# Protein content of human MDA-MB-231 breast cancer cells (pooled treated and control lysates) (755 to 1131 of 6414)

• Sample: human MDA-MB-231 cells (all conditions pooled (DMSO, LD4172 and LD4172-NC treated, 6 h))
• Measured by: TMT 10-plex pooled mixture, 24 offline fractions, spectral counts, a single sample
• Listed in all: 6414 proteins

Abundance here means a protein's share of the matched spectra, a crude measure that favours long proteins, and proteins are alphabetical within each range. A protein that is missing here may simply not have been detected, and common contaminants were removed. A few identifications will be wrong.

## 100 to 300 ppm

| gene | name |
| --- | --- |
| ABCD3 | ATP-binding cassette sub-family D member 3 |
| ABLIM1 | Actin-binding LIM protein 1 |
| ACAA2 | 3-ketoacyl-CoA thiolase, mitochondrial |
| ACAD9 | Complex I assembly factor ACAD9, mitochondrial |
| ACAT1 | Acetyl-CoA acetyltransferase, mitochondrial |
| ACBD3 | Golgi resident protein GCP60 |
| ACOT7 | Cytosolic acyl coenzyme A thioester hydrolase |
| ACTA2/ACTG2/ACTC1 | Actin, aortic smooth muscle |
| ADSS2 | Adenylosuccinate synthetase isozyme 2 |
| AFAP1 | Actin filament-associated protein 1 |
| AFG2A | ATPase family gene 2 protein homolog A |
| AIMP1 | Aminoacyl tRNA synthase complex-interacting multifunctional protein 1 |
| AKAP8 | A-kinase anchor protein 8 |
| ALDH2 | Aldehyde dehydrogenase, mitochondrial |
| ALDH7A1 | Alpha-aminoadipic semialdehyde dehydrogenase |
| ANK2 | Ankyrin-2 |
| AP2M1 | AP-2 complex subunit mu |
| AP3D1 | AP-3 complex subunit delta-1 |
| APEX1 | DNA repair nuclease/redox regulator APEX1 |
| ARHGAP35 | Rho GTPase-activating protein 35 |
| ARHGAP45 | Rho GTPase-activating protein 45 |
| ARHGAP5 | Rho GTPase-activating protein 5 |
| ARHGDIA | Rho GDP-dissociation inhibitor 1 |
| ARID1A | AT-rich interactive domain-containing protein 1A |
| ARMC6 | Armadillo repeat-containing protein 6 |
| ASCC3 | Activating signal cointegrator 1 complex subunit 3 |
| ASPH | Aspartyl/asparaginyl beta-hydroxylase |
| ATAD3A | ATPase family AAA domain-containing protein 3A |
| ATP2B4 | Plasma membrane calcium-transporting ATPase 4 |
| ATP6V1C1 | V-type proton ATPase subunit C 1 |
| ATRX | Transcriptional regulator ATRX |
| BAIAP2 | BAR/IMD domain-containing adapter protein 2 |
| BAZ1A | Bromodomain adjacent to zinc finger domain protein 1A |
| BCAR3 | Breast cancer anti-estrogen resistance protein 3 |
| BMS1 | Ribosome biogenesis protein BMS1 homolog |
| BOP1 | Ribosome biogenesis protein BOP1 |
| BSG | Basigin |
| CAPG | Macrophage-capping protein |
| CAPZA1 | F-actin-capping protein subunit alpha-1 |
| CASK | Peripheral plasma membrane protein CASK |
| CAT | Catalase |
| CAVIN1 | Caveolae-associated protein 1 |
| CCAR1 | Cell division cycle and apoptosis regulator protein 1 |
| CCDC22 | Coiled-coil domain-containing protein 22 |
| CDC27 | Cell division cycle protein 27 homolog |
| CDC42BPB | Serine/threonine-protein kinase MRCK beta |
| CDC5L | Cell division cycle 5-like protein |
| CDK11B | Cyclin-dependent kinase 11B |
| CDKN2AIP | CDKN2A-interacting protein |
| CEP290 | Centrosomal protein of 290 kDa |
| CEP350 | Centrosome-associated protein 350 |
| CHD8 | Chromodomain-helicase-DNA-binding protein 8 |
| CLIC4 | Chloride intracellular channel protein 4 |
| CLPX | ATP-dependent clpX-like chaperone, mitochondrial |
| CMTR1 | Cap-specific mRNA (nucleoside-2'-O-)-methyltransferase 1 |
| CNN2 | Calponin-2 |
| COLGALT1 | Procollagen galactosyltransferase 1 |
| COPG2 | Coatomer subunit gamma-2 |
| CPSF7 | Cleavage and polyadenylation specificity factor subunit 7 |
| CPT1A | Carnitine O-palmitoyltransferase 1, liver isoform |
| CRYBG3 | Very large A-kinase anchor protein |
| CTNNB1 | Catenin beta-1 |
| CTPS1 | CTP synthase 1 |
| CTTNBP2NL | CTTNBP2 N-terminal-like protein |
| CUL1 | Cullin-1 |
| CUL5 | Cullin-5 |
| CWC22 | Pre-mRNA-splicing factor CWC22 homolog |
| DBN1 | Drebrin |
| DCTN2 | Dynactin subunit 2 |
| DDX10 | Probable ATP-dependent RNA helicase DDX10 |
| DDX18 | ATP-dependent RNA helicase DDX18 |
| DDX24 | ATP-dependent RNA helicase DDX24 |
| DDX27 | Probable ATP-dependent RNA helicase DDX27 |
| DDX50 | ATP-dependent RNA helicase DDX50 |
| DHX16 | Pre-mRNA-splicing factor ATP-dependent RNA helicase DHX16 |
| DHX57 | Putative ATP-dependent RNA helicase DHX57 |
| DHX8 | ATP-dependent RNA helicase DHX8 |
| DIAPH3 | Protein diaphanous homolog 3 |
| DIP2B | Disco-interacting protein 2 homolog B |
| DIS3 | Exosome complex exonuclease RRP44 |
| DLAT | Dihydrolipoyllysine-residue acetyltransferase component of pyruvate dehydrogenase complex, mitochondrial |
| DLGAP5 | Disks large-associated protein 5 |
| DNAAF5 | Dynein axonemal assembly factor 5 |
| DNAJA1 | DnaJ homolog subfamily A member 1 |
| DNAJB1 | DnaJ homolog subfamily B member 1 |
| DNAJC1 | DnaJ homolog subfamily C member 1 |
| DNAJC13 | DnaJ homolog subfamily C member 13 |
| DNAJC3 | DnaJ homolog subfamily C member 3 |
| DOCK1 | Dedicator of cytokinesis protein 1 |
| DOCK5 | Dedicator of cytokinesis protein 5 |
| DPYD | Dihydropyrimidine dehydrogenase [NADP(+)] |
| DYSF | Dysferlin |
| EEF1B2 | Elongation factor 1-beta |
| EFHD2 | EF-hand domain-containing protein D2 |
| EHBP1 | EH domain-binding protein 1 |
| EHD4 | EH domain-containing protein 4 |
| EIF2S3 | Eukaryotic translation initiation factor 2 subunit 3 |
| EIF3D | Eukaryotic translation initiation factor 3 subunit D |
| EIF3F | Eukaryotic translation initiation factor 3 subunit F |
| EIF3G | Eukaryotic translation initiation factor 3 subunit G |
| EIF3L | Eukaryotic translation initiation factor 3 subunit L |
| ELP1 | Elongator complex protein 1 |
| EMC1 | ER membrane protein complex subunit 1 |
| EML4 | Echinoderm microtubule-associated protein-like 4 |
| ENAH | Protein enabled homolog |
| EPHA2 | Ephrin type-A receptor 2 |
| EPS8 | Epidermal growth factor receptor kinase substrate 8 |
| ERCC6L | DNA excision repair protein ERCC-6-like |
| ERP29 | Endoplasmic reticulum resident protein 29 |
| ESYT2 | Extended synaptotagmin-2 |
| ETFB | Electron transfer flavoprotein subunit beta |
| EXOC4 | Exocyst complex component 4 |
| EXOC8 | Exocyst complex component 8 |
| FABP5 | Fatty acid-binding protein 5 |
| FAM50A | Protein FAM50A |
| FAM91A1 | Protein FAM91A1 |
| FH | Fumarate hydratase, mitochondrial |
| FRYL | Protein furry homolog-like |
| FTSJ3 | pre-rRNA 2'-O-ribose RNA methyltransferase FTSJ3 |
| FUBP1 | Far upstream element-binding protein 1 |
| G3BP1 | Ras GTPase-activating protein-binding protein 1 |
| GATAD2A | Transcriptional repressor p66-alpha |
| GCC1 | GRIP and coiled-coil domain-containing protein 1 |
| GDI1 | Rab GDP dissociation inhibitor alpha |
| GFM1 | Elongation factor G, mitochondrial |
| GIGYF2 | GRB10-interacting GYF protein 2 |
| GMPS | GMP synthase [glutamine-hydrolyzing] |
| GNE | Bifunctional UDP-N-acetylglucosamine 2-epimerase/N-acetylmannosamine kinase |
| GNL1 | Guanine nucleotide-binding protein-like 1 |
| GNL2 | Nucleolar GTP-binding protein 2 |
| GOLGA5 | Golgin subfamily A member 5 |
| GOLM1 | Golgi membrane protein 1 |
| GOT1 | Aspartate aminotransferase, cytoplasmic |
| GRSF1 | G-rich sequence factor 1 |
| GSTM3 | Glutathione S-transferase Mu 3 |
| GTPBP4 | GTP-binding protein 4 |
| H6PD | GDH/6PGL endoplasmic bifunctional protein |
| HGS | Hepatocyte growth factor-regulated tyrosine kinase substrate |
| HINT1 | Adenosine 5'-monophosphoramidase HINT1 |
| HOOK3 | Protein Hook homolog 3 |
| HSD17B4 | Peroxisomal multifunctional enzyme type 2 |
| HSPA6 | Heat shock 70 kDa protein 6 |
| HSPG2 | Basement membrane-specific heparan sulfate proteoglycan core protein |
| HTT | Huntingtin |
| IARS2 | Isoleucine--tRNA ligase, mitochondrial |
| IFIT3 | Interferon-induced protein with tetratricopeptide repeats 3 |
| IKBIP | Inhibitor of nuclear factor kappa-B kinase-interacting protein |
| INPPL1 | Phosphatidylinositol 3,4,5-trisphosphate 5-phosphatase 2 |
| IPO4 | Importin-4 |
| IPO7 | Importin-7 |
| IPO9 | Importin-9 |
| KIF2A | Kinesin-like protein KIF2A |
| KIF4A | Chromosome-associated kinesin KIF4A |
| KIFC1 | Kinesin-like protein KIFC1 |
| KPNA2 | Importin subunit alpha-1 |
| KPNA6 | Importin subunit alpha-7 |
| LAMB2 | Laminin subunit beta-2 |
| LAMC2 | Laminin subunit gamma-2 |
| LDHB | L-lactate dehydrogenase B chain |
| LDLR | Low-density lipoprotein receptor |
| LGALS3BP | Galectin-3-binding protein |
| LMAN1 | Protein ERGIC-53 |
| LNPEP | Leucyl-cystinyl aminopeptidase |
| LRRC59 | Leucine-rich repeat-containing protein 59 |
| MACC1 | Metastasis-associated in colon cancer protein 1 |
| MACROH2A1 | Core histone macro-H2A.1 |
| MARK3 | MAP/microtubule affinity-regulating kinase 3 |
| MARS1 | Methionine--tRNA ligase, cytoplasmic |
| MAT2A | S-adenosylmethionine synthase isoform type-2 |
| MCM4 | DNA replication licensing factor MCM4 |
| MEPCE | 7SK snRNA methylphosphate capping enzyme |
| MET | Hepatocyte growth factor receptor |
| METAP2 | Methionine aminopeptidase 2 |
| MON2 | Protein MON2 homolog |
| MORF4L2 | Mortality factor 4-like protein 2 |
| MROH1 | Maestro heat-like repeat-containing protein family member 1 |
| MRPS9 | Small ribosomal subunit protein uS9m |
| MYO1B | Unconventional myosin-Ib |
| MYO9B | Unconventional myosin-IXb |
| NAA25 | N-alpha-acetyltransferase 25, NatB auxiliary subunit |
| NAPA | Alpha-soluble NSF attachment protein |
| NARS1 | Asparagine--tRNA ligase, cytoplasmic |
| NCAPG | Condensin complex subunit 3 |
| NCKAP1 | Nck-associated protein 1 |
| NCOR2 | Nuclear receptor corepressor 2 |
| NDRG1 | Protein NDRG1 |
| NDUFS1 | NADH-ubiquinone oxidoreductase 75 kDa subunit, mitochondrial |
| NIBAN2 | Protein Niban 2 |
| NOLC1 | Nucleolar and coiled-body phosphoprotein 1 |
| NOP2 | 28S rRNA (cytosine(4447)-C(5))-methyltransferase |
| NOP58 | Nucleolar protein 58 |
| NOTCH2 | Neurogenic locus notch homolog protein 2 |
| NUB1 | NEDD8 ultimate buster 1 |
| NUFIP2 | FMR1-interacting protein NUFIP2 |
| NUP107 | Nuclear pore complex protein Nup107 |
| NUP133 | Nuclear pore complex protein Nup133 |
| NUP188 | Nucleoporin NUP188 |
| NUP210 | Nuclear pore membrane glycoprotein 210 |
| NUP214 | Nuclear pore complex protein Nup214 |
| NUP50 | Nuclear pore complex protein Nup50 |
| OGDH | 2-oxoglutarate dehydrogenase complex component E1 |
| OGFR | Opioid growth factor receptor |
| OPTN | Optineurin |
| OSBP | Oxysterol-binding protein 1 |
| OTUB1 | Ubiquitin thioesterase OTUB1 |
| OTUD4 | OTU domain-containing protein 4 |
| P3H1 | Prolyl 3-hydroxylase 1 |
| P4HA2 | Prolyl 4-hydroxylase subunit alpha-2 |
| PACSIN2 | Protein kinase C and casein kinase substrate in neurons protein 2 |
| PALLD | Palladin |
| PALS1 | Protein PALS1 |
| PAPSS2 | Bifunctional 3'-phosphoadenosine 5'-phosphosulfate synthase 2 |
| PARD3 | Partitioning defective 3 homolog |
| PARP4 | Protein mono-ADP-ribosyltransferase PARP4 |
| PCK2 | Phosphoenolpyruvate carboxykinase [GTP], mitochondrial |
| PDHA1 | Pyruvate dehydrogenase E1 component subunit alpha, somatic form, mitochondrial |
| PDPR | Pyruvate dehydrogenase phosphatase regulatory subunit, mitochondrial |
| PDS5B | Sister chromatid cohesion protein PDS5 homolog B |
| PEPD | Xaa-Pro dipeptidase |
| PES1 | Pescadillo homolog |
| PFAS | Phosphoribosylformylglycinamidine synthase |
| PGAM1 | Phosphoglycerate mutase 1 |
| PGD | 6-phosphogluconate dehydrogenase, decarboxylating |
| PGM3 | Phosphoacetylglucosamine mutase |
| PHIP | PH-interacting protein |
| PIK3C2A | Phosphatidylinositol 4-phosphate 3-kinase C2 domain-containing subunit alpha |
| PLOD2 | Procollagen-lysine,2-oxoglutarate 5-dioxygenase 2 |
| PLXNA1 | Plexin-A1 |
| PMM2 | Phosphomannomutase 2 |
| PNP | Purine nucleoside phosphorylase |
| POLR3A | DNA-directed RNA polymerase III subunit RPC1 |
| POR | NADPH--cytochrome P450 reductase |
| PPFIA1 | Liprin-alpha-1 |
| PPFIBP1 | Liprin-beta-1 |
| PPIP5K2 | Inositol hexakisphosphate and diphosphoinositol-pentakisphosphate kinase 2 |
| PPP1CC | Serine/threonine-protein phosphatase PP1-gamma catalytic subunit |
| PPP1R12C | Protein phosphatase 1 regulatory subunit 12C |
| PPP1R13L | RelA-associated inhibitor |
| PPP1R18 | Phostensin |
| PPP4R1 | Serine/threonine-protein phosphatase 4 regulatory subunit 1 |
| PPP6R3 | Serine/threonine-protein phosphatase 6 regulatory subunit 3 |
| PREP | Prolyl endopeptidase |
| PRKCA | Protein kinase C alpha type |
| PRMT5 | Protein arginine N-methyltransferase 5 |
| PRRC2B | Protein PRRC2B |
| PSMA1 | Proteasome subunit alpha type-1 |
| PSMA3 | Proteasome subunit alpha type-3 |
| PSMA7 | Proteasome subunit alpha type-7 |
| PTGES3 | Prostaglandin E synthase 3 |
| PTK7 | Inactive tyrosine-protein kinase 7 |
| PTPN12 | Tyrosine-protein phosphatase non-receptor type 12 |
| PTPN23 | Tyrosine-protein phosphatase non-receptor type 23 |
| PUF60 | Poly(U)-binding-splicing factor PUF60 |
| PXDN | Peroxidasin homolog |
| PXN | Paxillin |
| PYGL | Glycogen phosphorylase, liver form |
| RAB11FIP5 | Rab11 family-interacting protein 5 |
| RAB3GAP2 | Rab3 GTPase-activating protein non-catalytic subunit |
| RABEP1 | Rab GTPase-binding effector protein 1 |
| RABGGTA | Geranylgeranyl transferase type-2 subunit alpha |
| RAC2 | Ras-related C3 botulinum toxin substrate 2 |
| RALY | RNA-binding protein Raly |
| RANBP3 | Ran-binding protein 3 |
| RAP1B | Ras-related protein Rap-1b |
| RAP1GDS1 | Rap1 GTPase-GDP dissociation stimulator 1 |
| RBM39 | RNA-binding protein 39 |
| RCC2 | Protein RCC2 |
| RHBDF2 | Inactive rhomboid protein 2 |
| RNF214 | RING finger protein 214 |
| RPA1 | Replication protein A 70 kDa DNA-binding subunit |
| RPL13A | Large ribosomal subunit protein uL13 |
| RPL15 | Large ribosomal subunit protein eL15 |
| RPL17 | Large ribosomal subunit protein uL22 |
| RPL19 | Large ribosomal subunit protein eL19 |
| RPL23 | Large ribosomal subunit protein uL14 |
| RPL27 | Large ribosomal subunit protein eL27 |
| RPL31 | Large ribosomal subunit protein eL31 |
| RPLP0 | Large ribosomal subunit protein uL10 |
| RPLP2 | Large ribosomal subunit protein P2 |
| RPS10 | Small ribosomal subunit protein eS10 |
| RPS14 | Small ribosomal subunit protein uS11 |
| RPS21 | Small ribosomal subunit protein eS21 |
| RPS5 | Small ribosomal subunit protein uS7 |
| RRP9 | U3 small nucleolar RNA-interacting protein 2 |
| RTCB | RNA-splicing ligase RtcB homolog |
| S100A4 | Protein S100-A4 |
| SAFB | Scaffold attachment factor B1 |
| SAMHD1 | Deoxynucleoside triphosphate triphosphohydrolase SAMHD1 |
| SARS1 | Serine--tRNA ligase, cytoplasmic |
| SBF1 | Myotubularin-related protein 5 |
| SCYL1 | N-terminal kinase-like protein |
| SDHA | Succinate dehydrogenase [ubiquinone] flavoprotein subunit, mitochondrial |
| SDHB | Succinate dehydrogenase [ubiquinone] iron-sulfur subunit, mitochondrial |
| SEC13 | Protein SEC13 homolog |
| SEC16A | Protein transport protein Sec16A |
| SEC22B | Vesicle-trafficking protein SEC22b |
| SEC23IP | SEC23-interacting protein |
| SEC24C | Protein transport protein Sec24C |
| SERPINB6 | Serpin B6 |
| SET | Protein SET |
| SETD2 | Histone-lysine N-methyltransferase SETD2 |
| SETX | Probable helicase senataxin |
| SH3BGRL3 | SH3 domain-binding glutamic acid-rich-like protein 3 |
| SIN3A | Paired amphipathic helix protein Sin3a |
| SIPA1L1 | Signal-induced proliferation-associated 1-like protein 1 |
| SLC1A5 | Neutral amino acid transporter B(0) |
| SLC25A13 | Electrogenic aspartate/glutamate antiporter SLC25A13, mitochondrial |
| SLC25A3 | Solute carrier family 25 member 3 |
| SMARCA1 | SWI/SNF-related matrix-associated actin-dependent regulator of chromatin subfamily A member 1 |
| SMARCA2 | SWI/SNF-related matrix-associated actin-dependent regulator of chromatin subfamily A member 2 |
| SNX6 | Sorting nexin-6 |
| SPECC1 | Cytospin-B |
| SPECC1L | Cytospin-A |
| SQOR | Sulfide:quinone oxidoreductase, mitochondrial |
| SRP54 | Signal recognition particle subunit SRP54 |
| SRPK1 | SRSF protein kinase 1 |
| SRSF2 | Serine/arginine-rich splicing factor 2 |
| SRSF3 | Serine/arginine-rich splicing factor 3 |
| STAG1 | Cohesin subunit SA-1 |
| STAT3 | Signal transducer and activator of transcription 3 |
| STAU1 | Double-stranded RNA-binding protein Staufen homolog 1 |
| STBD1 | Starch-binding domain-containing protein 1 |
| STK10 | Serine/threonine-protein kinase 10 |
| SUPT5H | Transcription elongation factor SPT5 |
| SWAP70 | Switch-associated protein 70 |
| SYNCRIP | Heterogeneous nuclear ribonucleoprotein Q |
| TACC3 | Transforming acidic coiled-coil-containing protein 3 |
| TAOK1 | Serine/threonine-protein kinase TAO1 |
| TASOR | Protein TASOR |
| TBC1D4 | TBC1 domain family member 4 |
| TBC1D9B | TBC1 domain family member 9B |
| TBCA | Tubulin-specific chaperone A |
| TBCB | Tubulin-folding cofactor B |
| TBCD | Tubulin-specific chaperone D |
| TBL3 | Transducin beta-like protein 3 |
| TCEA1 | Transcription elongation factor A protein 1 |
| TCOF1 | Treacle protein |
| TENM3 | Teneurin-3 |
| TES | Testin |
| THOC1 | THO complex subunit 1 |
| THOP1 | Thimet oligopeptidase |
| TJAP1 | Tight junction-associated protein 1 |
| TMED2 | Transmembrane emp24 domain-containing protein 2 |
| TNPO1 | Transportin-1 |
| TOMM34 | Mitochondrial import receptor subunit TOM34 |
| TOP2B | DNA topoisomerase 2-beta |
| TPD52L2 | Tumor protein D54 |
| TPP2 | Tripeptidyl-peptidase 2 |
| TRIM33 | E3 ubiquitin-protein ligase TRIM33 |
| TRIOBP | TRIO and F-actin-binding protein |
| TRMT1 | tRNA (guanine(26)-N(2))-dimethyltransferase |
| TRRAP | Transformation/transcription domain-associated protein |
| TUBB3 | Tubulin beta-3 chain |
| TUBGCP3 | Gamma-tubulin complex component 3 |
| TXNRD1 | Thioredoxin reductase 1, cytoplasmic |
| UAP1 | UDP-N-acetylhexosamine pyrophosphorylase |
| UBE4B | Ubiquitin conjugation factor E4 B |
| UBTF | Nucleolar transcription factor 1 |
| UNC13D | Protein unc-13 homolog D |
| USP14 | Ubiquitin carboxyl-terminal hydrolase 14 |
| USP5 | Ubiquitin carboxyl-terminal hydrolase 5 |
| VASP | Vasodilator-stimulated phosphoprotein |
| VPS13A | Intermembrane lipid transfer protein VPS13A |
| VPS13C | Intermembrane lipid transfer protein VPS13C |
| VPS35 | Vacuolar protein sorting-associated protein 35 |
| WAPL | Wings apart-like protein homolog |
| WASHC5 | WASH complex subunit 5 |
| WDFY3 | WD repeat and FYVE domain-containing protein 3 |
| XAB2 | Pre-mRNA-splicing factor SYF1 |
| XPNPEP1 | Xaa-Pro aminopeptidase 1 |
| XRN2 | 5'-3' exoribonuclease 2 |
| YWHAG | 14-3-3 protein gamma |
| ZC3H13 | Zinc finger CCCH domain-containing protein 13 |
| ZC3HAV1 | Zinc finger CCCH-type antiviral protein 1 |
| ZNF326 | DBIRD complex subunit ZNF326 |
| ZNF638 | Zinc finger protein 638 |
| ZNFX1 | NFX1-type zinc finger-containing protein 1 |